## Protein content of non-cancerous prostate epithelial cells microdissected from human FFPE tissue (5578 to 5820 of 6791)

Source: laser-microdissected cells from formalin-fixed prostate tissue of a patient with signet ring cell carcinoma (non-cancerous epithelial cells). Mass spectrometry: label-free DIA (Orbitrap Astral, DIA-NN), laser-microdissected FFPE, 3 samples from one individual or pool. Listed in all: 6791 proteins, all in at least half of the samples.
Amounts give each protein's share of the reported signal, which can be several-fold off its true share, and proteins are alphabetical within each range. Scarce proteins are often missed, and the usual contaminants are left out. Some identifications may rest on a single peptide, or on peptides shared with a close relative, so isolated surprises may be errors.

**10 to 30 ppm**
{"Gene": "AGAP1", "Name": "Arf-GAP with GTPase, ANK repeat and PH domain-containing protein 1"}
{"Gene": "ARHGAP32", "Name": "Rho GTPase-activating protein 32"}
{"Gene": "ARHGAP44", "Name": "Rho GTPase-activating protein 44"}
{"Gene": "ATP6V1B1", "Name": "V-type proton ATPase subunit B, kidney isoform"}
{"Gene": "BICDL2", "Name": "BICD family-like cargo adapter 2"}
{"Gene": "BRD8", "Name": "Bromodomain-containing protein 8"}
{"Gene": "C9orf78", "Name": "Splicing factor C9orf78"}
{"Gene": "CCDC149", "Name": "Coiled-coil domain-containing protein 149"}
{"Gene": "CENPB", "Name": "Major centromere autoantigen B"}
{"Gene": "CIC", "Name": "Protein capicua homolog"}
{"Gene": "COL4A3", "Name": "Collagen alpha-3(IV) chain"}
{"Gene": "EHF", "Name": "ETS homologous factor"}
{"Gene": "EML1", "Name": "Echinoderm microtubule-associated protein-like 1"}
{"Gene": "ERCC5", "Name": "DNA excision repair protein ERCC-5"}
{"Gene": "FBXL20", "Name": "F-box/LRR-repeat protein 20"}
{"Gene": "FRG1", "Name": "Protein FRG1"}
{"Gene": "GXYLT1", "Name": "Glucoside xylosyltransferase 1"}
{"Gene": "HERC1", "Name": "Probable E3 ubiquitin-protein ligase HERC1"}
{"Gene": "ITPRIP", "Name": "Inositol 1,4,5-trisphosphate receptor-interacting protein"}
{"Gene": "MDN1", "Name": "Midasin"}
{"Gene": "MED16", "Name": "Mediator of RNA polymerase II transcription subunit 16"}
{"Gene": "MED20", "Name": "Mediator of RNA polymerase II transcription subunit 20"}
{"Gene": "MEST", "Name": "Mesoderm-specific transcript homolog protein"}
{"Gene": "MNAT1", "Name": "CDK-activating kinase assembly factor MAT1"}
{"Gene": "MTMR2", "Name": "Phosphatidylinositol-3,5-bisphosphate 3-phosphatase MTMR2"}
{"Gene": "NDUFAB1", "Name": "Acyl carrier protein, mitochondrial"}
{"Gene": "NKIRAS2", "Name": "NF-kappa-B inhibitor-interacting Ras-like protein 2"}
{"Gene": "NUDT15", "Name": "Nucleotide triphosphate diphosphatase NUDT15"}
{"Gene": "PAN2", "Name": "PAN2-PAN3 deadenylation complex catalytic subunit PAN2"}
{"Gene": "PCID2", "Name": "PCI domain-containing protein 2"}
{"Gene": "PIGN", "Name": "GPI ethanolamine phosphate transferase 1"}
{"Gene": "PLEKHF1", "Name": "Pleckstrin homology domain-containing family F member 1"}
{"Gene": "POLE3", "Name": "DNA polymerase epsilon subunit 3"}
{"Gene": "POLG", "Name": "DNA polymerase subunit gamma-1"}
{"Gene": "POLR1G", "Name": "DNA-directed RNA polymerase I subunit RPA34"}
{"Gene": "POU2F1", "Name": "POU domain, class 2, transcription factor 1"}
{"Gene": "PPFIBP1", "Name": "Liprin-beta-1"}
{"Gene": "PPM1K", "Name": "Protein phosphatase Mn(2+)-dependent 1K"}
{"Gene": "RING1", "Name": "E3 ubiquitin-protein ligase RING1"}
{"Gene": "RPS19BP1", "Name": "Active regulator of SIRT1"}
{"Gene": "SUPT7L", "Name": "STAGA complex 65 subunit gamma"}
{"Gene": "TBC1D9", "Name": "TBC1 domain family member 9"}
{"Gene": "UBQLN4", "Name": "Ubiquilin-4"}
{"Gene": "USP25", "Name": "Ubiquitin carboxyl-terminal hydrolase 25"}
{"Gene": "USP4", "Name": "Ubiquitin carboxyl-terminal hydrolase 4"}
{"Gene": "WWC2", "Name": "Protein WWC2"}
{"Gene": "YIPF1", "Name": "Protein YIPF1"}
{"Gene": "ZCCHC3", "Name": "Zinc finger CCHC domain-containing protein 3"}
{"Gene": "ZNF609", "Name": "Zinc finger protein 609"}
{"Gene": "ZNF800", "Name": "Zinc finger protein 800"}

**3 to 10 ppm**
{"Gene name": "ABL1", "Protein": "Tyrosine-protein kinase ABL1"}
{"Gene name": "ACSL4", "Protein": "Long-chain-fatty-acid--CoA ligase 4"}
{"Gene name": "AFMID", "Protein": "Kynurenine formamidase"}
{"Gene name": "AMOTL1", "Protein": "Angiomotin-like protein 1"}
{"Gene name": "AOC1", "Protein": "Diamine oxidase [copper-containing]"}
{"Gene name": "APOC3", "Protein": "Apolipoprotein C-III"}
{"Gene name": "ARG1", "Protein": "Arginase-1"}
{"Gene name": "ARID2", "Protein": "AT-rich interactive domain-containing protein 2"}
{"Gene name": "ARMC6", "Protein": "Armadillo repeat-containing protein 6"}
{"Gene name": "ASPN", "Protein": "Asporin"}
{"Gene name": "ATP2C2", "Protein": "Calcium-transporting ATPase type 2C member 2"}
{"Gene name": "B4GALT3", "Protein": "Beta-1,4-galactosyltransferase 3"}
{"Gene name": "BLOC1S6", "Protein": "Biogenesis of lysosome-related organelles complex 1 subunit 6"}
{"Gene name": "BOD1L1", "Protein": "Biorientation of chromosomes in cell division protein 1-like 1"}
{"Gene name": "C1GALT1", "Protein": "Glycoprotein-N-acetylgalactosamine 3-beta-galactosyltransferase 1"}
{"Gene name": "C7orf25", "Protein": "UPF0415 protein C7orf25"}
{"Gene name": "CCDC88C", "Protein": "Protein Daple"}
{"Gene name": "CCPG1", "Protein": "Cell cycle progression protein 1"}
{"Gene name": "CCZ1B/CCZ1", "Protein": "Vacuolar fusion protein CCZ1 homolog B"}
{"Gene name": "CDK12", "Protein": "Cyclin-dependent kinase 12"}
{"Gene name": "CEACAM1", "Protein": "Cell adhesion molecule CEACAM1"}
{"Gene name": "CEACAM6", "Protein": "Cell adhesion molecule CEACAM6"}
{"Gene name": "CEP44", "Protein": "Centrosomal protein of 44 kDa"}
{"Gene name": "CFI", "Protein": "Complement factor I"}
{"Gene name": "CHPF2", "Protein": "Chondroitin sulfate glucuronyltransferase"}
{"Gene name": "CLDN1", "Protein": "Claudin-1"}
{"Gene name": "CLEC11A", "Protein": "C-type lectin domain family 11 member A"}
{"Gene name": "CLSTN2", "Protein": "Calsyntenin-2"}
{"Gene name": "CNKSR1", "Protein": "Connector enhancer of kinase suppressor of ras 1"}
{"Gene name": "CNOT11", "Protein": "CCR4-NOT transcription complex subunit 11"}
{"Gene name": "COPS7B", "Protein": "COP9 signalosome complex subunit 7b"}
{"Gene name": "COQ8B", "Protein": "Atypical kinase COQ8B, mitochondrial"}
{"Gene name": "CPAMD8", "Protein": "C3 and PZP-like alpha-2-macroglobulin domain-containing protein 8"}
{"Gene name": "CPSF4", "Protein": "Cleavage and polyadenylation specificity factor subunit 4"}
{"Gene name": "CRISP1", "Protein": "Cysteine-rich secretory protein 1"}
{"Gene name": "CTF1", "Protein": "Cardiotrophin-1"}
{"Gene name": "CTSF", "Protein": "Cathepsin F"}
{"Gene name": "DCTN6", "Protein": "Dynactin subunit 6"}
{"Gene name": "DDHD2", "Protein": "Triacylglycerol hydrolase DDHD2"}
{"Gene name": "DDX51", "Protein": "ATP-dependent RNA helicase DDX51"}
{"Gene name": "DEGS1", "Protein": "Sphingolipid delta(4)-desaturase DES1"}
{"Gene name": "DHPS", "Protein": "Deoxyhypusine synthase"}
{"Gene name": "DHX35", "Protein": "Probable ATP-dependent RNA helicase DHX35"}
{"Gene name": "DNAAF10", "Protein": "Dynein axonemal assembly factor 10"}
{"Gene name": "DNLZ", "Protein": "DNL-type zinc finger protein"}
{"Gene name": "DNTTIP1", "Protein": "Deoxynucleotidyltransferase terminal-interacting protein 1"}
{"Gene name": "DOCK8", "Protein": "Dedicator of cytokinesis protein 8"}
{"Gene name": "DST", "Protein": "Dystonin"}
{"Gene name": "EEF1AKMT4/EEF1AKMT4-ECE2", "Protein": "EEF1A lysine methyltransferase 4"}
{"Gene name": "EFCAB14", "Protein": "EF-hand calcium-binding domain-containing protein 14"}
{"Gene name": "ELP5", "Protein": "Elongator complex protein 5"}
{"Gene name": "ENTPD4", "Protein": "Ectonucleoside triphosphate diphosphohydrolase 4"}
{"Gene name": "ERAL1", "Protein": "GTPase Era, mitochondrial"}
{"Gene name": "ERCC2", "Protein": "General transcription and DNA repair factor IIH helicase subunit XPD"}
{"Gene name": "ESS2", "Protein": "Splicing factor ESS-2 homolog"}
{"Gene name": "EXTL2", "Protein": "Exostosin-like 2"}
{"Gene name": "F13A1", "Protein": "Coagulation factor XIII A chain"}
{"Gene name": "FAM110C", "Protein": "Protein FAM110C"}
{"Gene name": "FBXO4", "Protein": "F-box only protein 4"}
{"Gene name": "FCGRT", "Protein": "IgG receptor FcRn large subunit p51"}
{"Gene name": "FERMT3", "Protein": "Fermitin family homolog 3"}
{"Gene name": "FTSJ1", "Protein": "tRNA (cytidine(32)/guanosine(34)-2'-O)-methyltransferase"}
{"Gene name": "GATM", "Protein": "Glycine amidinotransferase, mitochondrial"}
{"Gene name": "GBA2", "Protein": "Non-lysosomal glucosylceramidase"}
{"Gene name": "GGA3", "Protein": "ADP-ribosylation factor-binding protein GGA3"}
{"Gene name": "GP2", "Protein": "Pancreatic secretory granule membrane major glycoprotein GP2"}
{"Gene name": "GRB7", "Protein": "Growth factor receptor-bound protein 7"}
{"Gene name": "GSE1", "Protein": "Genetic suppressor element 1"}
{"Gene name": "GTF2E1", "Protein": "General transcription factor IIE subunit 1"}
{"Gene name": "HIP1", "Protein": "Huntingtin-interacting protein 1"}
{"Gene name": "HMG20B", "Protein": "SWI/SNF-related matrix-associated actin-dependent regulator of chromatin subfamily E member 1-related"}
{"Gene name": "IGFBP2", "Protein": "Insulin-like growth factor-binding protein 2"}
{"Gene name": "IGHMBP2", "Protein": "DNA-binding protein SMUBP-2"}
{"Gene name": "IGHV5-51", "Protein": "Immunoglobulin heavy variable 5-51"}
{"Gene name": "ILRUN", "Protein": "Protein ILRUN"}
{"Gene name": "ITGA7", "Protein": "Integrin alpha-7"}
{"Gene name": "ITIH5", "Protein": "Inter-alpha-trypsin inhibitor heavy chain H5"}
{"Gene name": "JMY", "Protein": "Junction-mediating and -regulatory protein"}
{"Gene name": "KPNA2", "Protein": "Importin subunit alpha-1"}
{"Gene name": "LARP4", "Protein": "La-related protein 4"}
{"Gene name": "LENG8", "Protein": "Leukocyte receptor cluster member 8"}
{"Gene name": "LPIN2", "Protein": "Phosphatidate phosphatase LPIN2"}
{"Gene name": "LPIN3", "Protein": "Phosphatidate phosphatase LPIN3"}
{"Gene name": "LRRC8A", "Protein": "Volume-regulated anion channel subunit LRRC8A"}
{"Gene name": "LSAMP", "Protein": "Limbic system-associated membrane protein"}
{"Gene name": "LTV1", "Protein": "Protein LTV1 homolog"}
{"Gene name": "LYRM2", "Protein": "LYR motif-containing protein 2"}
{"Gene name": "MARS2", "Protein": "Methionine--tRNA ligase, mitochondrial"}
{"Gene name": "MBD1", "Protein": "Methyl-CpG-binding domain protein 1"}
{"Gene name": "MCAM", "Protein": "Cell surface glycoprotein MUC18"}
{"Gene name": "MCF2L", "Protein": "Guanine nucleotide exchange factor DBS"}
{"Gene name": "MED12", "Protein": "Mediator of RNA polymerase II transcription subunit 12"}
{"Gene name": "MED14", "Protein": "Mediator of RNA polymerase II transcription subunit 14"}
{"Gene name": "MEF2D", "Protein": "Myocyte-specific enhancer factor 2D"}
{"Gene name": "MIER1", "Protein": "Mesoderm induction early response protein 1"}
{"Gene name": "MLST8", "Protein": "Target of rapamycin complex subunit LST8"}
{"Gene name": "MPO", "Protein": "Myeloperoxidase"}
{"Gene name": "MPP1", "Protein": "55 kDa erythrocyte membrane protein"}
{"Gene name": "MRC2", "Protein": "C-type mannose receptor 2"}
{"Gene name": "MRGBP", "Protein": "MRG/MORF4L-binding protein"}
{"Gene name": "MTA1", "Protein": "Metastasis-associated protein MTA1"}
{"Gene name": "MTMR3", "Protein": "Phosphatidylinositol-3,5-bisphosphate 3-phosphatase MTMR3"}
{"Gene name": "MTMR9", "Protein": "Myotubularin-related protein 9"}
{"Gene name": "N4BP1", "Protein": "NEDD4-binding protein 1"}
{"Gene name": "NOA1", "Protein": "Nitric oxide-associated protein 1"}
{"Gene name": "NOP14", "Protein": "Nucleolar protein 14"}
{"Gene name": "NPM3", "Protein": "Nucleoplasmin-3"}
{"Gene name": "NRDE2", "Protein": "Nuclear exosome regulator NRDE2"}
{"Gene name": "OSBPL2", "Protein": "Oxysterol-binding protein-related protein 2"}
{"Gene name": "OTUD6B", "Protein": "Deubiquitinase OTUD6B"}
{"Gene name": "OXNAD1", "Protein": "Oxidoreductase NAD-binding domain-containing protein 1"}
{"Gene name": "PAPSS2", "Protein": "Bifunctional 3'-phosphoadenosine 5'-phosphosulfate synthase 2"}
{"Gene name": "PARG", "Protein": "Poly(ADP-ribose) glycohydrolase"}
{"Gene name": "PATL1", "Protein": "Protein PAT1 homolog 1"}
{"Gene name": "PCMTD2", "Protein": "Protein-L-isoaspartate O-methyltransferase domain-containing protein 2"}
{"Gene name": "PDE8B", "Protein": "High affinity cAMP-specific and IBMX-insensitive 3',5'-cyclic phosphodiesterase 8B"}
{"Gene name": "PDLIM2", "Protein": "PDZ and LIM domain protein 2"}
{"Gene name": "PEX2", "Protein": "Peroxisome biogenesis factor 2"}
{"Gene name": "PHF14", "Protein": "PHD finger protein 14"}
{"Gene name": "PHF23", "Protein": "PHD finger protein 23"}
{"Gene name": "PIBF1", "Protein": "Progesterone-induced-blocking factor 1"}
{"Gene name": "PIEZO1", "Protein": "Piezo-type mechanosensitive ion channel component 1"}
{"Gene name": "PLEKHF2", "Protein": "Pleckstrin homology domain-containing family F member 2"}
{"Gene name": "POLR1F", "Protein": "DNA-directed RNA polymerase I subunit RPA43"}
{"Gene name": "PPP1R12B", "Protein": "Protein phosphatase 1 regulatory subunit 12B"}
{"Gene name": "PRDM2", "Protein": "PR domain zinc finger protein 2"}
{"Gene name": "PRMT6", "Protein": "Protein arginine N-methyltransferase 6"}
{"Gene name": "PTGS1", "Protein": "Prostaglandin G/H synthase 1"}
{"Gene name": "PTPN9", "Protein": "Tyrosine-protein phosphatase non-receptor type 9"}
{"Gene name": "PTPRC", "Protein": "Receptor-type tyrosine-protein phosphatase C"}
{"Gene name": "PXN", "Protein": "Paxillin"}
{"Gene name": "QTRT2", "Protein": "Queuine tRNA-ribosyltransferase accessory subunit 2"}
{"Gene name": "RAB3IP", "Protein": "Rab-3A-interacting protein"}
{"Gene name": "RAD9A", "Protein": "Cell cycle checkpoint control protein RAD9A"}
{"Gene name": "RAP2A", "Protein": "Ras-related protein Rap-2a"}
{"Gene name": "RASAL3", "Protein": "RAS protein activator like-3"}
{"Gene name": "RASSF2", "Protein": "Ras association domain-containing protein 2"}
{"Gene name": "RERE", "Protein": "Arginine-glutamic acid dipeptide repeats protein"}
{"Gene name": "RHBDD3", "Protein": "Rhomboid domain-containing protein 3"}
{"Gene name": "RNF123", "Protein": "E3 ubiquitin-protein ligase RNF123"}
{"Gene name": "ROR2", "Protein": "Tyrosine-protein kinase transmembrane receptor ROR2"}
{"Gene name": "RPL36A", "Protein": "Large ribosomal subunit protein eL42"}
{"Gene name": "RPP25L", "Protein": "Ribonuclease P protein subunit p25-like protein"}
{"Gene name": "RREB1", "Protein": "Ras-responsive element-binding protein 1"}
{"Gene name": "SDE2", "Protein": "Splicing regulator SDE2"}
{"Gene name": "SEMA4B", "Protein": "Semaphorin-4B"}
{"Gene name": "SERPINI1", "Protein": "Neuroserpin"}
{"Gene name": "SLC16A1", "Protein": "Monocarboxylate transporter 1"}
{"Gene name": "SLC22A5", "Protein": "Organic cation/carnitine transporter 2"}
{"Gene name": "SLC35A1", "Protein": "CMP-sialic acid transporter"}
{"Gene name": "SLC44A3", "Protein": "Choline transporter-like protein 3"}
{"Gene name": "SLFN11", "Protein": "Schlafen family member 11"}
{"Gene name": "SMAD5", "Protein": "Mothers against decapentaplegic homolog 5"}
{"Gene name": "SMCR8", "Protein": "Guanine nucleotide exchange protein SMCR8"}
{"Gene name": "SMG1", "Protein": "Serine/threonine-protein kinase SMG1"}
{"Gene name": "SMG5", "Protein": "Nonsense-mediated mRNA decay factor SMG5"}
{"Gene name": "SPOUT1", "Protein": "28S rRNA (uridine-N(3))-methyltransferase"}
{"Gene name": "SPPL2A", "Protein": "Signal peptide peptidase-like 2A"}
{"Gene name": "SRGAP2", "Protein": "SLIT-ROBO Rho GTPase-activating protein 2"}
{"Gene name": "ST3GAL4", "Protein": "CMP-N-acetylneuraminate-beta-galactosamide-alpha-2,3-sialyltransferase 4"}
{"Gene name": "TBC1D20", "Protein": "TBC1 domain family member 20"}
{"Gene name": "TBP", "Protein": "TATA-box-binding protein"}
{"Gene name": "TCEAL4", "Protein": "Transcription elongation factor A protein-like 4"}
{"Gene name": "TGFBR1", "Protein": "TGF-beta receptor type-1"}
{"Gene name": "THNSL1", "Protein": "Threonine synthase-like 1"}
{"Gene name": "TIMM10B", "Protein": "Mitochondrial import inner membrane translocase subunit Tim10 B"}
{"Gene name": "TLK1", "Protein": "Serine/threonine-protein kinase tousled-like 1"}
{"Gene name": "TLR3", "Protein": "Toll-like receptor 3"}
{"Gene name": "TMEM128", "Protein": "Transmembrane protein 128"}
{"Gene name": "TMEM260", "Protein": "Protein O-mannosyl-transferase TMEM260"}
{"Gene name": "TMPPE", "Protein": "Transmembrane protein with metallophosphoesterase domain"}
{"Gene name": "TNFSF12/TNFSF13", "Protein": "Tumor necrosis factor ligand superfamily member 12"}
{"Gene name": "TNS3", "Protein": "Tensin-3"}
{"Gene name": "TOR2A", "Protein": "Torsin-2A"}
{"Gene name": "TOX4", "Protein": "TOX high mobility group box family member 4"}
{"Gene name": "TRAF3IP2", "Protein": "E3 ubiquitin ligase TRAF3IP2"}
{"Gene name": "TRIM24", "Protein": "Transcription intermediary factor 1-alpha"}
{"Gene name": "TSPYL1", "Protein": "Testis-specific Y-encoded-like protein 1"}
{"Gene name": "TTI1", "Protein": "TELO2-interacting protein 1 homolog"}
{"Gene name": "TXNL4A", "Protein": "Thioredoxin-like protein 4A"}
{"Gene name": "URB2", "Protein": "Unhealthy ribosome biogenesis protein 2 homolog"}
{"Gene name": "USP3", "Protein": "Ubiquitin carboxyl-terminal hydrolase 3"}
{"Gene name": "USP36", "Protein": "Ubiquitin carboxyl-terminal hydrolase 36"}
{"Gene name": "VANGL1", "Protein": "Vang-like protein 1"}
{"Gene name": "VRK1", "Protein": "Serine/threonine-protein kinase VRK1"}
{"Gene name": "WDR59", "Protein": "GATOR2 complex protein WDR59"}
{"Gene name": "WDR89", "Protein": "WD repeat-containing protein 89"}
{"Gene name": "XYLT2", "Protein": "Xylosyltransferase 2"}
{"Gene name": "YEATS4", "Protein": "YEATS domain-containing protein 4"}
{"Gene name": "ZFYVE16", "Protein": "Zinc finger FYVE domain-containing protein 16"}
{"Gene name": "ZFYVE26", "Protein": "Zinc finger FYVE domain-containing protein 26"}
{"Gene name": "ZNF592", "Protein": "Zinc finger protein 592"}
{"Gene name": "ZNF687", "Protein": "Zinc finger protein 687"}